== Tris-soluble protein fraction of Escherichia coli K-12 MG1655 in early stationary phase (1 to 416 of 833) ==

Escherichia coli K-12 MG1655 was grown in LB broth to early stationary phase, then broken by sonication. The lysate was ultracentrifuged, and the supernatant was kept as the Tris-soluble fraction, which holds mainly cytoplasmic and loosely attached proteins. The E. coli extracts served as a well-understood reference for the same fractionation applied to a Planctomycetes bacterium with unusual internal membranes.

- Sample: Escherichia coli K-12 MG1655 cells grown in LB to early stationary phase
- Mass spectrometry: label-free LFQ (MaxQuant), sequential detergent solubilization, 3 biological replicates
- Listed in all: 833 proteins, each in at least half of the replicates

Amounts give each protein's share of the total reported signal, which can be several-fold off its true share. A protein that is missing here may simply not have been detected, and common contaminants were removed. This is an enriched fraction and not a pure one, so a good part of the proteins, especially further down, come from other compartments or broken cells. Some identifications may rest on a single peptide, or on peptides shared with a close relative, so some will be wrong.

tnaA (Tryptophanase): 9.9%; tufA/tufB (Elongation factor Tu 1): 2.7%; grcA (Autonomous glycyl radical cofactor): 2.7%; pflB (Formate acetyltransferase 1): 2.3%; tsf (Elongation factor Ts): 1.6%; groEL (Chaperonin GroEL): 1.4%; glpK (Glycerol kinase): 1.4%; tig (Trigger factor): 1.2%; fusA (Elongation factor G): 1.1%; gadA (Glutamate decarboxylase alpha): 1%; rplL (Large ribosomal subunit protein bL12): 1%; aceA (Isocitrate lyase): 0.95%; rplF (Large ribosomal subunit protein uL6): 0.94%; rplK (Large ribosomal subunit protein uL11): 0.89%; aceE (Pyruvate dehydrogenase E1 component): 0.81%; acnB (Aconitate hydratase B): 0.79%; dnaK (Chaperone protein DnaK): 0.76%; gatY (D-tagatose-1,6-bisphosphate aldolase subunit GatY): 0.76%; hupA (DNA-binding protein HU-alpha): 0.75%; cspC (Cold shock-like protein CspC): 0.74%; rpsA (Small ribosomal subunit protein bS1): 0.71%; rpsD (Small ribosomal subunit protein uS4): 0.7%.
gatZ (D-tagatose-1,6-bisphosphate aldolase subunit GatZ): 0.69%; rplA (Large ribosomal subunit protein uL1): 0.68%; talB (Transaldolase B): 0.68%; rpsE (Small ribosomal subunit protein uS5): 0.68%; pgk (Phosphoglycerate kinase): 0.65%; hns (DNA-binding protein H-NS): 0.64%; rplB (Large ribosomal subunit protein uL2): 0.64%; eno (Enolase): 0.63%; ahpC (Alkyl hydroperoxide reductase C): 0.63%; rpsI (Small ribosomal subunit protein uS9): 0.61%; rplJ (Large ribosomal subunit protein uL10): 0.59%; gnd (6-phosphogluconate dehydrogenase, decarboxylating): 0.58%; adhE (Bifunctional aldehyde-alcohol dehydrogenase AdhE): 0.56%; osmY (Osmotically-inducible protein Y): 0.56%; rpsM (Small ribosomal subunit protein uS13): 0.56%; rpoB (DNA-directed RNA polymerase subunit beta): 0.55%; rpoC (DNA-directed RNA polymerase subunit beta'): 0.55%; aspA (Aspartate ammonia-lyase): 0.53%; rplV (Large ribosomal subunit protein uL22): 0.53%; rpoA (DNA-directed RNA polymerase subunit alpha): 0.52%; rplC (Large ribosomal subunit protein uL3): 0.52%; rpsG (Small ribosomal subunit protein uS7): 0.52%.
tdcE (PFL-like enzyme TdcE): 0.51%; fbaA (Fructose-bisphosphate aldolase class 2): 0.49%; rpsH (Small ribosomal subunit protein uS8): 0.49%; rplS (Large ribosomal subunit protein bL19): 0.49%; tktA (Transketolase 1): 0.47%; aceB (Malate synthase A): 0.46%; lysS (Lysine--tRNA ligase): 0.46%; icd (Isocitrate dehydrogenase [NADP]): 0.46%; wrbA (NAD(P)H dehydrogenase (quinone)): 0.45%; gltA (Citrate synthase): 0.45%; rplR (Large ribosomal subunit protein uL18): 0.45%; rpsU (Small ribosomal subunit protein bS21): 0.45%; ridA (2-iminobutanoate/2-iminopropanoate deaminase): 0.44%; oppA (Periplasmic oligopeptide-binding protein OppA): 0.44%; rpsO (Small ribosomal subunit protein uS15): 0.44%; aceF (Dihydrolipoyllysine-residue acetyltransferase component of pyruvate dehydrogenase complex): 0.43%; pckA (Phosphoenolpyruvate carboxykinase (ATP)): 0.42%; rplU (Large ribosomal subunit protein bL21): 0.42%; rpsP (Small ribosomal subunit protein bS16): 0.4%; katG (Catalase-peroxidase): 0.4%; rpsJ (Small ribosomal subunit protein uS10): 0.39%; gatA (PTS system galactitol-specific EIIA component): 0.39%.
rplT (Large ribosomal subunit protein bL20): 0.38%; rpsF (Small ribosomal subunit protein bS6): 0.38%; sucD (Succinate--CoA ligase [ADP-forming] subunit alpha): 0.37%; mdh (Malate dehydrogenase): 0.36%; ptsI (Phosphoenolpyruvate-protein phosphotransferase): 0.36%; rplI (Large ribosomal subunit protein bL9): 0.35%; htpG (Chaperone protein HtpG): 0.35%; glyA (Serine hydroxymethyltransferase): 0.35%; pykA (Pyruvate kinase II): 0.34%; rplO (Large ribosomal subunit protein uL15): 0.33%; adk (Adenylate kinase): 0.33%; pta (Phosphate acetyltransferase): 0.33%; sucC (Succinate--CoA ligase [ADP-forming] subunit beta): 0.32%; fabB (3-oxoacyl-[acyl-carrier-protein] synthase 1): 0.31%; deoB (Phosphopentomutase): 0.3%; clpB (Chaperone protein ClpB): 0.3%; infB (Translation initiation factor IF-2): 0.29%; lysU (Lysine--tRNA ligase, heat inducible): 0.29%; yjbJ (UPF0337 protein YjbJ): 0.28%; rpsS (Small ribosomal subunit protein uS19): 0.28%; aldA (Lactaldehyde dehydrogenase): 0.28%; purA (Adenylosuccinate synthetase): 0.27%.
glyS (Glycine--tRNA ligase beta subunit): 0.27%; thrS (Threonine--tRNA ligase): 0.27%; lpdA (Dihydrolipoyl dehydrogenase): 0.26%; treC (Trehalose-6-phosphate hydrolase): 0.25%; serS (Serine--tRNA ligase): 0.25%; glpQ (Glycerophosphodiester phosphodiesterase, periplasmic): 0.25%; cspA (Cold shock protein CspA): 0.25%; rplQ (Large ribosomal subunit protein bL17): 0.24%; rplE (Large ribosomal subunit protein uL5): 0.24%; tpiA (Triosephosphate isomerase): 0.23%; ileS (Isoleucine--tRNA ligase): 0.23%; rpsB (Small ribosomal subunit protein uS2): 0.23%; acnA (Aconitate hydratase A): 0.23%; accC (Biotin carboxylase): 0.22%; rpsL (Small ribosomal subunit protein uS12): 0.22%; rplX (Large ribosomal subunit protein uL24): 0.22%; glcB (Malate synthase G): 0.22%; rpsR (Small ribosomal subunit protein bS18): 0.22%; alaS (Alanine--tRNA ligase): 0.21%; pepN (Aminopeptidase N): 0.21%; asnS (Asparagine--tRNA ligase): 0.21%; gatD (Galactitol 1-phosphate 5-dehydrogenase): 0.21%.
yfcZ (UPF0381 protein YfcZ): 0.21%; atpD (ATP synthase subunit beta): 0.2%; tpx (Thiol peroxidase): 0.2%; fabG (3-oxoacyl-[acyl-carrier-protein] reductase FabG): 0.2%; talA (Transaldolase A): 0.2%; rplY (Large ribosomal subunit protein bL25): 0.2%; aspS (Aspartate--tRNA ligase): 0.19%; tdcF (Putative reactive intermediate deaminase TdcF): 0.19%; leuS (Leucine--tRNA ligase): 0.19%; valS (Valine--tRNA ligase): 0.19%; gntR (HTH-type transcriptional regulator GntR): 0.19%; rpmD (Large ribosomal subunit protein uL30): 0.18%; pyrG (CTP synthase): 0.18%; gadB (Glutamate decarboxylase beta): 0.18%; hldD (ADP-L-glycero-D-manno-heptose-6-epimerase): 0.17%; ettA (Energy-dependent translational throttle protein EttA): 0.17%; groES (Co-chaperonin GroES): 0.17%; crr (PTS system glucose-specific EIIA component): 0.17%; gcvT (Aminomethyltransferase): 0.17%; gpmA (2,3-bisphosphoglycerate-dependent phosphoglycerate mutase): 0.17%; trxA (Thioredoxin 1): 0.17%; secB (Protein-export protein SecB): 0.16%.
hslU (ATP-dependent protease ATPase subunit HslU): 0.16%; pnp (Polyribonucleotide nucleotidyltransferase): 0.16%; pheT (Phenylalanine--tRNA ligase beta subunit): 0.16%; typA (Translational GTPase TypA): 0.16%; gyrA (DNA gyrase subunit A): 0.15%; raiA (Ribosome-associated inhibitor A): 0.15%; sucB (Dihydrolipoyllysine-residue succinyltransferase component of 2-oxoglutarate dehydrogenase complex): 0.15%; fabI (Enoyl-[acyl-carrier-protein] reductase [NADH] FabI): 0.15%; rpsC (Small ribosomal subunit protein uS3): 0.15%; glpD (Aerobic glycerol-3-phosphate dehydrogenase): 0.15%; acpP (Acyl carrier protein): 0.14%; lon (Lon protease): 0.14%; frr (Ribosome-recycling factor): 0.14%; pfkA (ATP-dependent 6-phosphofructokinase isozyme 1): 0.14%; rpiA (Ribose-5-phosphate isomerase A): 0.14%; iscS (Cysteine desulfurase IscS): 0.14%; fkpA (FKBP-type peptidyl-prolyl cis-trans isomerase FkpA): 0.14%; ygiW (Protein YgiW): 0.14%; glmS (Glutamine--fructose-6-phosphate aminotransferase [isomerizing]): 0.14%; hupB (DNA-binding protein HU-beta): 0.14%; rplD (Large ribosomal subunit protein uL4): 0.14%; tktB (Transketolase 2): 0.14%.
mglB (D-galactose/methyl-galactoside binding periplasmic protein MglB): 0.14%; putA (Bifunctional protein PutA): 0.13%; ackA (Acetate kinase): 0.13%; grxC (Glutaredoxin 3): 0.13%; atpA (ATP synthase subunit alpha): 0.13%; dppA (Dipeptide-binding protein): 0.13%; proS (Proline--tRNA ligase): 0.13%; rplN (Large ribosomal subunit protein uL14): 0.13%; grpE (Protein GrpE): 0.13%; crp (DNA-binding transcriptional dual regulator CRP): 0.12%; guaA (GMP synthase [glutamine-hydrolyzing]): 0.12%; nusA (Transcription termination/antitermination protein NusA): 0.12%; rho (Transcription termination factor Rho): 0.12%; maoP (Macrodomain Ori protein): 0.12%; bcp (Peroxiredoxin Bcp): 0.12%; rpsT (Small ribosomal subunit protein bS20): 0.12%; dapD (2,3,4,5-tetrahydropyridine-2,6-dicarboxylate N-succinyltransferase): 0.12%; fklB (FKBP-type 22 kDa peptidyl-prolyl cis-trans isomerase): 0.12%; acs (Acetyl-coenzyme A synthetase): 0.12%; prlC (Oligopeptidase A): 0.12%; ychF (Ribosome-binding ATPase YchF): 0.12%; ihfA (Integration host factor subunit alpha): 0.12%.
yajQ (Nucleotide-binding protein YajQ): 0.12%; ppiB (Peptidyl-prolyl cis-trans isomerase B): 0.12%; rpmG (Large ribosomal subunit protein bL33): 0.12%; grxB (Glutaredoxin 2): 0.12%; clpA (ATP-dependent Clp protease ATP-binding subunit ClpA): 0.12%; infC (Translation initiation factor IF-3): 0.11%; arcA (Aerobic respiration control protein ArcA): 0.11%; ftsZ (Cell division protein FtsZ): 0.11%; skp (Chaperone protein Skp): 0.11%; yfbU (UPF0304 protein YfbU): 0.11%; rpsK (Small ribosomal subunit protein uS11): 0.11%; rne (Ribonuclease E): 0.11%; thrA (Bifunctional aspartokinase/homoserine dehydrogenase 1): 0.11%; rpmE (Large ribosomal subunit protein bL31): 0.11%; manA (Mannose-6-phosphate isomerase): 0.11%; ppsA (Phosphoenolpyruvate synthase): 0.1%; ahpF (Alkyl hydroperoxide reductase subunit F): 0.1%; accB (Biotin carboxyl carrier protein of acetyl-CoA carboxylase): 0.1%; poxB (Pyruvate dehydrogenase [ubiquinone]): 0.1%; pheS (Phenylalanine--tRNA ligase alpha subunit): 0.1%; ppc (Phosphoenolpyruvate carboxylase): 0.1%; metG (Methionine--tRNA ligase): 0.098%.
preT (NAD-dependent dihydropyrimidine dehydrogenase subunit PreT): 0.098%; nuoG (NADH-quinone oxidoreductase subunit G): 0.097%; frdA (Fumarate reductase flavoprotein subunit): 0.097%; maeB (NADP-dependent malic enzyme): 0.095%; yebC (Probable transcriptional regulatory protein YebC): 0.095%; srlD (Sorbitol-6-phosphate 2-dehydrogenase): 0.093%; glpA (Anaerobic glycerol-3-phosphate dehydrogenase subunit A): 0.092%; hchA (Protein/nucleic acid deglycase 1): 0.092%; hdeB (Acid stress chaperone HdeB): 0.092%; yahK (Aldehyde reductase YahK): 0.092%; sucA (2-oxoglutarate dehydrogenase E1 component): 0.091%; ydgH (Protein YdgH): 0.091%; pepT (Peptidase T): 0.09%; yaeH (UPF0325 protein YaeH): 0.09%; zwf (Glucose-6-phosphate 1-dehydrogenase): 0.089%; ansB (L-asparaginase 2): 0.089%; aspC (Aspartate aminotransferase): 0.089%; luxS (S-ribosylhomocysteine lyase): 0.089%; gapA (Glyceraldehyde-3-phosphate dehydrogenase A): 0.087%; mdoG (Glucans biosynthesis protein G): 0.087%; hdhA (7alpha-hydroxysteroid dehydrogenase): 0.085%; secA (Protein translocase subunit SecA): 0.085%.
ribB (3,4-dihydroxy-2-butanone 4-phosphate synthase): 0.085%; nfsB (Oxygen-insensitive NAD(P)H nitroreductase): 0.085%; ygfZ (tRNA-modifying protein YgfZ): 0.084%; sspA (Stringent starvation protein A): 0.083%; upp (Uracil phosphoribosyltransferase): 0.082%; nrdA (Ribonucleoside-diphosphate reductase 1 subunit alpha): 0.082%; argS (Arginine--tRNA ligase): 0.082%; rpmA (Large ribosomal subunit protein bL27): 0.081%; rplM (Large ribosomal subunit protein uL13): 0.081%; kbl (2-amino-3-ketobutyrate coenzyme A ligase): 0.08%; yjgR (Uncharacterized protein YjgR): 0.08%, seen in 2 of 3; hisS (Histidine--tRNA ligase): 0.079%; ispG (4-hydroxy-3-methylbut-2-en-1-yl diphosphate synthase (flavodoxin)): 0.078%; hemL (Glutamate-1-semialdehyde 2,1-aminomutase): 0.078%; yeaG (Serine/threonine kinase YeaG): 0.078%; hinT (Purine nucleoside phosphoramidase): 0.077%; yahO (Uncharacterized protein YahO): 0.077%; nadE (NH(3)-dependent NAD(+) synthetase): 0.077%; gatC (PTS system galactitol-specific EIIC component): 0.076%; pepQ (Xaa-Pro dipeptidase): 0.076%; fumA (Fumarate hydratase class I, aerobic): 0.076%; ybeL (Uncharacterized protein YbeL): 0.076%.
minD (Septum site-determining protein MinD): 0.075%; accD (Acetyl-coenzyme A carboxylase carboxyl transferase subunit beta): 0.075%; glyQ (Glycine--tRNA ligase alpha subunit): 0.075%; malM (Maltose operon periplasmic protein): 0.075%; gltX (Glutamate--tRNA ligase): 0.074%; glf (UDP-galactopyranose mutase): 0.074%; dmlA (D-malate dehydrogenase [decarboxylating]): 0.074%; nagB (Glucosamine-6-phosphate deaminase): 0.074%; gpmI (2,3-bisphosphoglycerate-independent phosphoglycerate mutase): 0.073%; nuoF (NADH-quinone oxidoreductase subunit F): 0.071%; clpX (ATP-dependent Clp protease ATP-binding subunit ClpX): 0.071%; sodB (Superoxide dismutase [Fe]): 0.071%; gyrB (DNA gyrase subunit B): 0.071%; garR (2-hydroxy-3-oxopropionate reductase): 0.071%; yqjD (Uncharacterized protein YqjD): 0.07%; dkgA (Methylglyoxal reductase DkgA): 0.07%; rfbA (Glucose-1-phosphate thymidylyltransferase 1): 0.069%; metK (S-adenosylmethionine synthase): 0.069%; gnsB (Protein GnsB): 0.068%; osmC (Peroxiredoxin OsmC): 0.068%; greA (Transcription elongation factor GreA): 0.068%; acuI (Probable acrylyl-CoA reductase AcuI): 0.067%.
fabF (3-oxoacyl-[acyl-carrier-protein] synthase 2): 0.067%; yfeX (Dye-decolorizing peroxidase YfeX): 0.067%; yhgF (Protein YhgF): 0.066%; galU (UTP--glucose-1-phosphate uridylyltransferase): 0.066%; kdsA (2-dehydro-3-deoxyphosphooctonate aldolase): 0.065%; pmbA (Metalloprotease PmbA): 0.064%; crl (Sigma factor-binding protein Crl): 0.063%; ydfZ (Putative selenoprotein YdfZ): 0.063%; rplP (Large ribosomal subunit protein uL16): 0.063%; topA (DNA topoisomerase 1): 0.062%; pepD (Cytosol non-specific dipeptidase): 0.062%; lepA (Elongation factor 4): 0.061%; degP (Periplasmic serine endoprotease DegP): 0.061%; uspG (Universal stress protein UP12): 0.061%; rpoD (RNA polymerase sigma factor RpoD): 0.061%; pgl (6-phosphogluconolactonase): 0.06%; proQ (RNA chaperone ProQ): 0.06%; rraA (Regulator of ribonuclease activity A): 0.06%; dksA (RNA polymerase-binding transcription factor DksA): 0.06%; nusG (Transcription termination/antitermination protein NusG): 0.059%; mreB (Cell shape-determining protein MreB): 0.058%; agp (Glucose-1-phosphatase): 0.058%.
galM (Aldose 1-epimerase): 0.058%; fbp (Fructose-1,6-bisphosphatase class 1): 0.058%; pepB (Peptidase B): 0.057%; gmhA (Phosphoheptose isomerase): 0.057%; pykF (Pyruvate kinase I): 0.057%; uspF (Universal stress protein F): 0.056%; ompR (DNA-binding dual transcriptional regulator OmpR): 0.056%; apt (Adenine phosphoribosyltransferase): 0.056%; malP (Maltodextrin phosphorylase): 0.056%; speA (Biosynthetic arginine decarboxylase): 0.055%; rnb (Exoribonuclease 2): 0.055%; recA (Protein RecA): 0.054%; cysS (Cysteine--tRNA ligase): 0.054%; ddlA (D-alanine--D-alanine ligase A): 0.053%; gcvP (Glycine dehydrogenase (decarboxylating)): 0.053%; prfB (Peptide chain release factor RF2): 0.052%; gabT (4-aminobutyrate aminotransferase GabT): 0.051%; guaB (Inosine-5'-monophosphate dehydrogenase): 0.051%; rfbB (dTDP-glucose 4,6-dehydratase 1): 0.051%; trpS (Tryptophan--tRNA ligase): 0.051%; purB (Adenylosuccinate lyase): 0.051%; fur (Ferric uptake regulation protein): 0.051%.
yeaD (Putative glucose-6-phosphate 1-epimerase): 0.05%; yicC (Endoribonuclease YicC): 0.05%; aroK (Shikimate kinase 1): 0.05%; nirB (Nitrite reductase (NADH) large subunit): 0.05%; fabH (Beta-ketoacyl-[acyl-carrier-protein] synthase III): 0.048%; trxB (Thioredoxin reductase): 0.048%; dsbA (Thiol:disulfide interchange protein DsbA): 0.048%; glnA (Glutamine synthetase): 0.047%; iscU (Iron-sulfur cluster assembly scaffold protein IscU): 0.047%; grxD (Glutaredoxin 4): 0.046%; gor (Glutathione reductase): 0.046%; narL (Nitrate/nitrite response regulator protein NarL): 0.045%; menB (1,4-dihydroxy-2-naphthoyl-CoA synthase): 0.045%; accA (Acetyl-coenzyme A carboxylase carboxyl transferase subunit alpha): 0.045%; tdcB (L-threonine dehydratase catabolic TdcB): 0.044%; rpoZ (DNA-directed RNA polymerase subunit omega): 0.044%; asd (Aspartate-semialdehyde dehydrogenase): 0.044%; tyrS (Tyrosine--tRNA ligase): 0.044%; frmA (S-(hydroxymethyl)glutathione dehydrogenase): 0.044%; yeeN (Probable transcriptional regulatory protein YeeN): 0.044%; pepP (Xaa-Pro aminopeptidase): 0.043%; pfkB (ATP-dependent 6-phosphofructokinase isozyme 2): 0.043%.
asnA (Aspartate--ammonia ligase): 0.043%; fumB (Fumarate hydratase class I, anaerobic): 0.043%; ribC (Riboflavin synthase): 0.043%; sodC (Superoxide dismutase [Cu-Zn]): 0.042%; hsdM (Type I restriction enzyme EcoKI methylase subunit): 0.042%; glpC (Anaerobic glycerol-3-phosphate dehydrogenase subunit C): 0.042%; aldB (Aldehyde dehydrogenase B): 0.042%; ybeZ (PhoH-like protein): 0.042%; lrp (Leucine-responsive regulatory protein): 0.041%; sseA (3-mercaptopyruvate sulfurtransferase): 0.041%; selD (Selenide, water dikinase): 0.041%; glnH (Glutamine-binding periplasmic protein): 0.041%; yjdM (Protein YjdM): 0.041%; yajO (1-deoxyxylulose-5-phosphate synthase YajO): 0.04%; eco (Ecotin): 0.04%; rapA (RNA polymerase-associated protein RapA): 0.039%; nfsA (Oxygen-insensitive NADPH nitroreductase): 0.039%; glmM (Phosphoglucosamine mutase): 0.039%; ucpA (Oxidoreductase UcpA): 0.039%; uxaC (Uronate isomerase): 0.039%; nfuA (Fe/S biogenesis protein NfuA): 0.039%; ldhA (D-lactate dehydrogenase): 0.039%.
glaH (Glutarate 2-hydroxylase): 0.039%; dapA (4-hydroxy-tetrahydrodipicolinate synthase): 0.039%; cspD (Cold shock-like protein CspD): 0.039%; ycfP (UPF0227 protein YcfP): 0.039%; thrC (Threonine synthase): 0.038%; prs (Ribose-phosphate pyrophosphokinase): 0.038%; yggX (Probable Fe(2+)-trafficking protein): 0.038%; proA (Gamma-glutamyl phosphate reductase): 0.038%; dadA (D-amino acid dehydrogenase): 0.038%; napA (Periplasmic nitrate reductase): 0.038%; yciN (Protein YciN): 0.038%; glnS (Glutamine--tRNA ligase): 0.037%; murA (UDP-N-acetylglucosamine 1-carboxyvinyltransferase): 0.037%; ihfB (Integration host factor subunit beta): 0.037%; tdh (L-threonine 3-dehydrogenase): 0.037%; rihA (Pyrimidine-specific ribonucleoside hydrolase RihA): 0.037%; argG (Argininosuccinate synthase): 0.036%; der (GTPase Der): 0.036%; ppa (Inorganic pyrophosphatase): 0.036%; treB (PTS system trehalose-specific EIIBC component): 0.036%; trmJ (tRNA (cytidine/uridine-2'-O-)-methyltransferase TrmJ): 0.035%; pepA (Cytosol aminopeptidase): 0.035%.
hslO (33 kDa chaperonin): 0.035%; sthA (Soluble pyridine nucleotide transhydrogenase): 0.035%; hybC (Hydrogenase-2 large chain): 0.035%; mtnN (5'-methylthioadenosine/S-adenosylhomocysteine nucleosidase): 0.034%; darP (Dual-action ribosomal maturation protein DarP): 0.034%; sdhA (Succinate dehydrogenase flavoprotein subunit): 0.034%; cfa (Cyclopropane-fatty-acyl-phospholipid synthase): 0.034%; miaB (tRNA-2-methylthio-N(6)-dimethylallyladenosine synthase): 0.034%; glk (Glucokinase): 0.034%; hyaB (Hydrogenase-1 large chain): 0.033%; hldE (Bifunctional protein HldE): 0.033%; glmU (Bifunctional protein GlmU): 0.033%; galF (UTP--glucose-1-phosphate uridylyltransferase): 0.033%; minE (Cell division topological specificity factor): 0.033%; erpA (Iron-sulfur cluster insertion protein ErpA): 0.033%; ybgI (GTP cyclohydrolase 1 type 2 homolog): 0.032%; prfC (Peptide chain release factor RF3): 0.032%; proC (Pyrroline-5-carboxylate reductase): 0.032%; pgm (Phosphoglucomutase): 0.032%; ppnN (Pyrimidine/purine nucleotide 5'-monophosphate nucleosidase): 0.032%; mukB (Chromosome partition protein MukB): 0.031%; ydhQ (Protein YdhQ): 0.031%.
maeA (NAD-dependent malic enzyme): 0.031%; nusB (Transcription antitermination protein NusB): 0.031%; fabA (3-hydroxydecanoyl-[acyl-carrier-protein] dehydratase): 0.031%; rbfA (30S ribosome-binding factor): 0.031%; otsA (Trehalose-6-phosphate synthase): 0.031%; moaB (Molybdenum cofactor biosynthesis protein B): 0.031%; yeiP (Elongation factor P-like protein): 0.031%; fmt (Methionyl-tRNA formyltransferase): 0.031%; glpB (Anaerobic glycerol-3-phosphate dehydrogenase subunit B): 0.031%; surA (Chaperone SurA): 0.03%; manX (PTS system mannose-specific EIIAB component): 0.03%; msrB (Peptide methionine sulfoxide reductase MsrB): 0.03%; cbpA (Curved DNA-binding protein): 0.03%; pflA (Pyruvate formate-lyase 1-activating enzyme): 0.03%; stpA (DNA-binding protein StpA): 0.03%; ybiB (Uncharacterized protein YbiB): 0.029%; efp (Elongation factor P): 0.029%; kdgR (HTH-type transcriptional regulator KdgR): 0.029%; yjbR (Uncharacterized protein YjbR): 0.029%; cysQ (3'(2'),5'-bisphosphate nucleotidase CysQ): 0.029%.

Tryptophanase leads the list. Isocitrate lyase and malate synthase A of the glyoxylate shunt are also prominent, which fits cells that have moved to amino acid and acetate catabolism as LB is used up. Elongation factors, chaperones such as GroEL, DnaK and trigger factor, ribosomal proteins and glycolytic enzymes fill much of the rest of the top.